Ythdf3 (YTH domain-containing family protein 3), Mus musculus (entries 1 to 156 of 313)

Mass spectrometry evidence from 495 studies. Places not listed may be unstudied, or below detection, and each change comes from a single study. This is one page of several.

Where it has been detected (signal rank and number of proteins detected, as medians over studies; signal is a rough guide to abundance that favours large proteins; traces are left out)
  E0771 cells	#320 of 6000 (1 study)
  posterior presomitic mesoderm	#860 of 7400 (1 study)
  somites	#890 of 7500 (1 study)
  spinal cord macrophages	#980 of 8400 (1 study)
  pluripotent stem cells	#900 of 7000 (1 study)
  anterior presomitic mesoderm	#940 of 7500 (1 study)
  neural progenitor cells	#830 of 4600 (2 studies, 770 to 890)
  B16 cells	#970 of 5600 (1 study)
  tenocytes	#1000 of 6200 (1 study)
  Paneth cells (Mus musculus with Salmonella enterica)	#900 of 4600 (1 study)
  kidney medullary cells	#890 of 4200 (1 study)
  primary myoblasts	#1000 of 5000 (2 studies, 410 to 1600)
  Paneth cells	#970 of 4600 (1 study)
  lung adenocarcinoma cells	#1100 of 5500 (1 study)
  mIMCD-3 cells	#1100 of 5100 (2 studies, 940 to 1200)
  head	#1200 of 5800 (1 study)
  small cell lung cancer cells	#1200 of 5700 (1 study)
  RIL-175 cells	#700 of 1900 (1 study)
  ML-1 cells	#1300 of 7000 (1 study)
  pancreatic cancer organoids	#1200 of 5100 (1 study)
  MII oocytes	#1200 of 5200 (2 studies, 790 to 1600)
  retinal progenitor cells	#1200 of 4700 (1 study)
  small intestine	#1200 of 5200 (1 study)
  fibroblasts	#1400 of 6400 (2 studies, 1200 to 1600)
  late 1-cell embryo	#1200 of 5200 (2 studies, 820 to 1700)
  MutuDC cells	#1400 of 6400 (1 study)
  LM3 cells	#1300 of 5800 (1 study)
  CGR8 cells	#1400 of 6000 (1 study)
  pre-B cells	#980 of 3100 (1 study)
  neuroblastoma tumor	#1600 of 8200 (2 studies, 1400 to 1800)
  lung tumor-derived cells	#780 of 1800 (1 study)
  blood progenitor cells	#1700 of 8300 (1 study)
  cortical neurons	#1400 of 5500 (7 studies, 1000 to 2300)
  TtT/GF cells	#830 of 2000 (1 study)
  embryo	#1400 of 5400 (2 studies, 1000 to 1800)
  embryonic cerebral cortex	#1500 of 6200 (2 studies, 1400 to 1600)
  spinal cord stem cell cultures	#1300 of 4900 (1 study)
  T cells	#1500 of 5700 (2 studies, 1400 to 1600)
  mast cells	#1600 of 6600 (1 study)
  osteoclasts	#1100 of 3400 (1 study)
  blastocyst	#1300 of 4400 (3 studies, 700 to 1700)
  muscle stem cells	#1500 of 5900 (2 studies, 1100 to 1900)
  C2C12 cells	#1600 of 6100 (2 studies, 1200 to 1900)
  C2C12 myotubes	#1500 of 5300 (2 studies, 280 to 2700)
  blood basophils	#1200 of 3700 (1 study)
  LLC cells	#1500 of 5500 (1 study)
  tail tendon	#1000 of 2300 (1 study)
  Hepa 1-6 cells	#1600 of 6100 (2 studies, 1500 to 1800)
  cultured microglia	#1800 of 7000 (1 study)
  large intestine	#1800 of 7300 (1 study)
  microglia	#1700 of 6300 (7 studies, 650 to 2300)
  embryonic fibroblasts	#1600 of 5300 (22 studies, middle half 1300 to 2100)
  naive CD8+ T cells	#1500 of 4700 (2 studies, 1300 to 1700)
  intestinal organoids	#1600 of 5300 (2 studies, 1400 to 1900)
  immortalized macrophages	#1600 of 4900 (1 study)
  gastruloids	#1600 of 5000 (1 study)
  bone marrow	#1800 of 6200 (3 studies, 1800 to 4600)
  pancreatic epithelial cells	#1700 of 5400 (1 study)
  heart left ventricle	#1600 of 4700 (2 studies, 1300 to 1900)
  embryonic stem cells	#1600 of 5000 (23 studies, middle half 1100 to 2100)
  Ba/F3 cells	#1700 of 5300 (2 studies, 1600 to 1800)
  BV-2 cells	#1800 of 6200 (3 studies, 1600 to 3200)
  pancreatic cancer cells	#2000 of 7100 (1 study)
  colon	#1900 of 6100 (6 studies, 1200 to 3400)
  NIH-3T3 cells	#1700 of 4900 (7 studies, 1200 to 2600)
  embryo head	#2000 of 7400 (1 study)
  mini-oocytes	#1900 of 6000 (1 study)
  cortical neurons (Mus musculus with West Nile virus)	#1700 of 4800 (1 study)
  Neuro-2a cells	#1400 of 3500 (3 studies, 1300 to 2900)
  Hoxb8-derived macrophages	#1700 of 5100 (2 studies, 1300 to 2100)
  1-cell embryo	#1200 of 2500 (1 study)
  peritoneal macrophages	#2000 of 6800 (1 study)
  splenic red pulp macrophages	#2000 of 6400 (1 study)
  iKras PDAC cells	#1800 of 5100 (1 study)
  lung tumor	#1800 of 5000 (2 studies, 1400 to 2200)
  abscess interface (Mus musculus with Staphylococcus aureus)	#1200 of 2200 (1 study)
  CD8+ T cells	#2000 of 6600 (12 studies, middle half 1700 to 2200)
  hematopoietic progenitor cells	#2100 of 6600 (1 study)
  AML cells	#1900 of 5600 (1 study)
  mammary tumor cells	#1300 of 2800 (2 studies, 910 to 1800)
  skeletal muscle	#1800 of 5200 (4 studies, 1600 to 3000)
  pancreas	#2200 of 7400 (2 studies, 2000 to 2400)
  neocortex	#1900 of 5100 (1 study)
  activated B cells	#2300 of 7800 (2 studies, 1500 to 3000)
  podocytes	#1900 of 5500 (2 studies, 1400 to 2500)
  cytotoxic T cells	#2100 of 6600 (5 studies, 1800 to 3400)
  diaphragm	#2100 of 6100 (1 study)
  alveolar type 2 cells	#1600 of 3700 (1 study)
  proximal colon	#2100 of 5900 (1 study)
  bone marrow pro/pre-B cells	#1700 of 4200 (1 study)
  neural stem cells	#1700 of 4000 (3 studies, 1400 to 1900)
  kidney	#2000 of 5900 (17 studies, middle half 1800 to 2700)
  hippocampal CA pyramidal cell layer	#1700 of 3800 (1 study)
  late 2-cell embryo	#2000 of 5200 (2 studies, 1400 to 2500)
  cecum	#1800 of 4200 (1 study)
  spinal cord neural stem cells	#2000 of 5400 (1 study)
  calvarial osteoblasts	#1900 of 4800 (1 study)
  macrophages	#2000 of 5500 (2 studies, 2000 to 2100)
  bEnd.3 cells	#2000 of 5300 (2 studies, 1500 to 2500)
  hepatocytes	#2000 of 5300 (4 studies, 1400 to 3400)
  ileum	#2200 of 6100 (1 study)
  cortico-hippocampal neurons	#1700 of 3800 (1 study)
  AML12 cells	#2100 of 5800 (2 studies, 2000 to 2300)
  distal colon	#2200 of 6000 (1 study)
  preosteoclasts	#2100 of 5600 (1 study)
  lung fibroblasts	#2400 of 7100 (1 study)
  thoracic aorta	#2500 of 7900 (1 study)
  cortical GFP-negative cells	#1600 of 3200 (1 study)
  cerebellum	#2300 of 6600 (5 studies, 1500 to 3800)
  ovary	#2400 of 6900 (2 studies, 2300 to 2600)
  kidney glomerulus	#2700 of 8800 (1 study)
  muscle satellite cells	#1500 of 2700 (1 study)
  thalamus	#2700 of 8800 (1 study)
  bone marrow-derived macrophages	#2300 of 6200 (7 studies, 1200 to 3400)
  kidney abscess (Mus musculus with Staphylococcus aureus)	#1400 of 2100 (1 study)
  induced regulatory T cells	#1800 of 3800 (1 study)
  leukemia stem cells	#2300 of 6100 (2 studies, 1400 to 3200)
  natural killer cells	#2000 of 4600 (2 studies, 1500 to 2500)
  cortical thymic epithelial cells	#1600 of 2900 (1 study)
  cancer-associated fibroblasts	#2200 of 5500 (1 study)
  reprogrammed hepatocytes	#1900 of 3800 (1 study)
  forebrain	#2600 of 7600 (1 study)
  CLU177 cells	#1900 of 4100 (1 study)
  cerebral cortex	#2400 of 6500 (10 studies, middle half 2100 to 2900)
  muscle	#1800 of 3500 (1 study)
  Pfa1 cells	#1900 of 4100 (1 study)
  bone marrow neutrophils	#1900 of 4000 (3 studies, 1900 to 2600)
  jejunum	#2200 of 5400 (3 studies, 2000 to 2400)
  pancreatic islets	#2600 of 7200 (4 studies, 2100 to 2700)
  spleen B cells	#2400 of 5900 (2 studies, 2300 to 2500)
  dentate gyrus granule cell layer	#1900 of 3700 (1 study)
  intestine	#2700 of 7600 (3 studies, 1400 to 2800)
  liver sinusoidal endothelial cells	#2500 of 6500 (1 study)
  Th2 cells	#2600 of 7200 (2 studies, 1600 to 3700)
  gonadal adipose tissue	#2500 of 6400 (1 study)
  sublingual gland	#1900 of 3900 (1 study)
  cardiac outflow tract	#2500 of 6200 (1 study)
  submandibular gland	#1900 of 3900 (1 study)
  renal proximal tubule cells	#1400 of 2000 (1 study)
  hepatoma cells	#2900 of 8600 (1 study)
  immortalized bone marrow-derived macrophages	#2400 of 5700 (2 studies, 1800 to 3000)
  lymph node T cells	#2700 of 7000 (1 study)
  liver	#2300 of 5300 (62 studies, middle half 1900 to 2600)
  Hoxb8 progenitor cells	#2200 of 4800 (1 study)
  intestinal epithelial cells	#2700 of 7300 (1 study)
  spleen	#2800 of 7500 (9 studies, middle half 2200 to 2900)
  colon epithelial cells	#2400 of 5800 (4 studies, 1900 to 3000)
  oocytes and preimplantation embryos	#1700 of 2600 (1 study)
  NCU10K cells	#1900 of 3600 (1 study)
  preCFU-E bone marrow progenitors	#2200 of 4400 (1 study)
  B16-F10 cells	#2800 of 7400 (1 study)
  CD4+ T cells	#2600 of 6600 (8 studies, middle half 2000 to 2900)
  visceral adipose tissue	#3000 of 8700 (1 study)
  reticulocytes	#1600 of 2500 (1 study)
  heart	#2200 of 4400 (18 studies, middle half 2000 to 2700)
  MH22a cells	#2700 of 6300 (1 study)